Title: Sus scrofa H2BC9 Histone H2B

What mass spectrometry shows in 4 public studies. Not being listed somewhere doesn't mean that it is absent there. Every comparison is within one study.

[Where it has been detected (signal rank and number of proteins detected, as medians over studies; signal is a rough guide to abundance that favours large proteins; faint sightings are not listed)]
small intestine submucosa: rank 28 of 1300 (1 study)
vocal fold: rank 72 of 1600 (1 study)
heart: rank 71 of 1400 (1 study)
feces (microbial community with Sus scrofa domesticus): rank 43 of 160 (1 study)

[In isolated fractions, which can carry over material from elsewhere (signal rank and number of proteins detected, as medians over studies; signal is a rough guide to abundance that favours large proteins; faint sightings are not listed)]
wound fluid, peptide fraction: rank 5 of 24 (1 study)